CE 20:2

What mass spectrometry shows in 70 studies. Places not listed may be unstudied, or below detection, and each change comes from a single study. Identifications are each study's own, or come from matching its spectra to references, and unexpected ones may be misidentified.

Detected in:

* blood plasma (Homo sapiens) [13 studies]
* liver (Mus musculus) [11 studies]
* blood plasma (Mus musculus) [5 studies]
* blood serum (Homo sapiens) [3 studies]
* Huh-7 Lok cells (Homo sapiens) [2 studies]
* MIA PaCa-2 cells (Homo sapiens) [2 studies]
* bone marrow-derived macrophages (Mus musculus) [2 studies]
* blood plasma (Canis lupus familiaris) [1 study]
* 17CM98 cells (Canis lupus familiaris) [1 study]
* Abram cells (Canis lupus familiaris) [1 study]
* Angus cells (Canis lupus familiaris) [1 study]
* C2 cells (Canis lupus familiaris) [1 study]
* CML10C2 cells (Canis lupus familiaris) [1 study]
* CML6M cells (Canis lupus familiaris) [1 study]
* CMT12 cells (Canis lupus familiaris) [1 study]
* CMT27 cells (Canis lupus familiaris) [1 study]
* CTAC cells (Canis lupus familiaris) [1 study]
* Cindy-HSA cells (Canis lupus familiaris) [1 study]
* D17 cells (Canis lupus familiaris) [1 study]
* DH82 cells (Canis lupus familiaris) [1 study]
* Den-HSA cells (Canis lupus familiaris) [1 study]
* Gracie cells (Canis lupus familiaris) [1 study]
* HMPOS cells (Canis lupus familiaris) [1 study]
* Jones cells (Canis lupus familiaris) [1 study]
* Kinsey cells (Canis lupus familiaris) [1 study]
* OS24 cells (Canis lupus familiaris) [1 study]
* OSA8 cells (Canis lupus familiaris) [1 study]
* SB cells (Canis lupus familiaris) [1 study]
* Tyler1 cells (Canis lupus familiaris) [1 study]
* Yamane cells (Canis lupus familiaris) [1 study]
* head (Drosophila melanogaster) [1 study]
* fruit (Fragaria x ananassa) [1 study]
* Huh7 cells (Homo sapiens) [1 study]
* GSC 8-11 cells (Homo sapiens) [1 study]
* liver (Homo sapiens) [1 study]
* 22Rv1 cells (Homo sapiens) [1 study]
* BE(2) cells (Homo sapiens) [1 study]
* CHLA-122 cells (Homo sapiens) [1 study]
* CHLA-15 cells (Homo sapiens) [1 study]
* stool (Homo sapiens) [1 study]
* HEK293T cells (Homo sapiens) [1 study]
* A375 cells (Homo sapiens) [1 study]
* umbilical cord blood plasma (Homo sapiens) [1 study]
* MCF-7 cells (Homo sapiens) [1 study]
* T-47D cells (Homo sapiens) [1 study]
* A549 cells (Homo sapiens) [1 study]
* PANC-1 cells (Homo sapiens) [1 study]
* Hep3B cells (Homo sapiens) [1 study]
* HT-1080 cells (Homo sapiens) [1 study]
* adrenal gland (Mus musculus) [1 study]
* ear skin (Mus musculus) [1 study]
* testis (Mus musculus) [1 study]
* heart (Mus musculus) [1 study]
* cecum (Mus musculus) [1 study]
* cecum (Mus musculus with Bacteroides thetaiotaomicron) [1 study]
* olfactory bulb (Mus musculus) [1 study]
* liver tumor (Mus musculus) [1 study]
* entorhinal cortex (Mus musculus) [1 study]
* primary visual cortex (Mus musculus) [1 study]
* retina (Mus musculus) [1 study]
* blood serum (Mus musculus) [1 study]
* heart ventricle (Mus musculus) [1 study]
* mPDAC1 cells (Mus musculus) [1 study]
* pancreatic cancer cells (Mus musculus) [1 study]
* feces (Mus musculus) [1 study]
* white adipose tissue (Myotis lucifugus) [1 study]
* supraspinatus muscle (Rattus norvegicus) [1 study]
* distal colon (Rattus norvegicus) [1 study]
* colon (Rattus norvegicus) [1 study]
* lung (Rattus norvegicus) [1 study]
* blood plasma (Rattus norvegicus) [1 study]

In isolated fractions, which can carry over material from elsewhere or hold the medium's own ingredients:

* corpus luteum, lipid droplets (Bos taurus) [1 study]
* SH-SY5Y cells, endolysosomes (Homo sapiens) [1 study]
* kidney cortex, mitochondria (Rattus norvegicus) [1 study]

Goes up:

* human A549 lung cancer cells with doxycycline-inducible NRF2 shRNA and rescue construct | NRF2 Neh4,5 mutant vs luciferase construct, both with doxycycline | 1.6x (n=4)
* blood plasma of Ldlr-/- mice fed a high-fat diet enriched in trans unsaturated fatty acids vs blood plasma of Ldlr-/- mice fed a high-fat diet enriched in cis unsaturated fatty acids | trans vs cis unsaturated high-fat diet | 1.6x (n=10)
* bone marrow-derived macrophages from male C57BL/6J mice | acetylated LDL preload vs untreated | 930x (n=4)
* bone marrow-derived macrophages from male C57BL/6J mice | TLR3 ligand (48 h) vs untreated | 43x (n=4)
* bone marrow-derived macrophages from male C57BL/6J mice | TLR4 ligand (48 h) vs untreated | 21x (n=4)
* bone marrow-derived macrophages differentiated in culture from C57BL/6J mice | TLR3 ligand (24 h) vs untreated | quantified only in TLR3 24 h (n=4)
* bone marrow-derived macrophages differentiated in culture from C57BL/6J mice | TLR4 ligand (24 h) vs untreated | quantified only in TLR4 24 h (n=4)
* bone marrow-derived macrophages differentiated in culture from C57BL/6J mice | TLR3 ligand (48 h) vs untreated | 61x (n=4)
* bone marrow-derived macrophages differentiated in culture from C57BL/6J mice | TLR4 ligand (48 h) vs untreated | 7.5x (n=4)
* bone marrow-derived macrophages from C57BL/6J mice | TLR3 ligand (48 h) vs untreated | 61x (n=4)
* bone marrow-derived macrophages from C57BL/6J mice | TLR4 ligand (48 h) vs untreated | 6.3x (n=4)
* bone marrow-derived macrophages from C57BL/6J mice | TLR7 ligand (48 h) vs untreated | 2.4x (n=4)
* bone marrow-derived macrophages from C57BL/6J mice | TLR4 ligand (48 h) vs untreated, in MyD88 knockout | 1.6x (n=4)
* bone marrow-derived macrophages from C57BL/6J mice, wild-type | interferon-gamma vs untreated | 8.4x (n=4)
* bone marrow-derived macrophages from C57BL/6J mice, wild-type | TLR3 ligand vs untreated | 52x (n=4)
* bone marrow-derived macrophages from C57BL/6J mice, wild-type | TLR4 ligand vs untreated | 4.6x (n=4)
* bone marrow-derived macrophages from C57BL/6J mice, wild-type | TLR4 ligand plus interferon-gamma vs untreated | 21x (n=4)
* bone marrow-derived macrophages from C57BL/6J mice, IFNAR knockout | TLR4 ligand plus interferon-gamma vs untreated, in IFNAR knockout cells | 1.7x (n=4)
* left ventricle heart tissue of mice | infarct region 3 h after ischemia/reperfusion vs sham control | 5.2x (n=6)
* left ventricle heart tissue of mice | infarct region 24 h after ischemia/reperfusion vs sham control | 41x (n=6)
* left ventricle heart tissue of mice | infarct region 3 days after ischemia/reperfusion vs sham control | 500x (n=6)
* left ventricle heart tissue of mice | infarct region 7 days after ischemia/reperfusion vs sham control | 26x (n=6); this study has 2 more such comparisons
* human MCF-7 breast cancer cells | palbociclib (200 nM, 7 days) vs DMSO | 2x (n=4)
* human MCF-7 breast cancer cells | giredestrant plus palbociclib (7 days) vs DMSO | 6.9x (n=4)
* thioglycollate-elicited peritoneal macrophages of male mice | high cholesterol/high fat diet vs normal diet, both wild type | 8.8x (n=9)
* thioglycollate-elicited peritoneal macrophages of male mice | high cholesterol/high fat diet vs normal diet, both Ldlr knockout | 2.5x (n=9)
* thioglycollate-elicited peritoneal macrophages of male mice | Ldlr knockout vs wild type, both on normal diet | 5.7x (n=9)
* thioglycollate-elicited peritoneal macrophages of male mice | Ldlr knockout vs wild type, both on high cholesterol/high fat diet | 1.7x (n=9)
* human T-47D breast cancer cells | palbociclib (200 nM, 7 days) vs DMSO | 3.3x (n=4)
* human T-47D breast cancer cells | giredestrant plus palbociclib (7 days) vs DMSO | 3.6x (n=4)

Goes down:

* blood plasma of adult male FVB/NJ mice | streptozotocin-induced diabetes (16 weeks) vs non-diabetic vehicle | 1.9x (n=6)
* serum of adult mice | TgLC vs TgL mice after tamoxifen, both fasted | 1.9x (n=4)
* bone marrow-derived macrophages from male C57BL/6J mice | TLR2 ligand (48 h) vs untreated | 2.8x (n=4)
* bone marrow-derived macrophages from male C57BL/6J mice | TLR7 ligand (48 h) vs untreated | 2.1x (n=4)
* bone marrow-derived macrophages from male C57BL/6J mice | TLR4 ligand (48 h) vs no ligand, both preloaded with acetylated LDL | 1.6x (n=4)
* bone marrow-derived macrophages from C57BL/6J mice, IFNAR knockout | TLR4 ligand vs untreated, in IFNAR knockout cells | quantified only in untreated (n=4)
* bone marrow-derived macrophages from mice | LPS plus IFNγ vs untreated | 2.4x (n=4)
* colon of rats | fish oil vs no fish oil, both with AOM | 2.8x (n=3)
* distal colon of rats | fish oil vs no fish oil, with tumor | 4.6x (n=3)
* KrasG12D; Trp53-null mouse pancreatic ductal adenocarcinoma cells (mPDAC1) cultured in RPMI-1640 | lipid-depleted vs lipid-replete serum, in RPMI | 49x (n=3)
* human T-47D breast cancer cells | giredestrant (1 nM, 7 days) vs DMSO | 1.7x (n=4)

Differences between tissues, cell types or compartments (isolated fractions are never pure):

* left ventricle heart tissue of mice | infarct vs remote region 3 days after ischemia/reperfusion | 9.1x higher (n=6)
* left ventricle heart tissue of mice | infarct vs remote region 7 days after ischemia/reperfusion | 5.8x higher (n=6)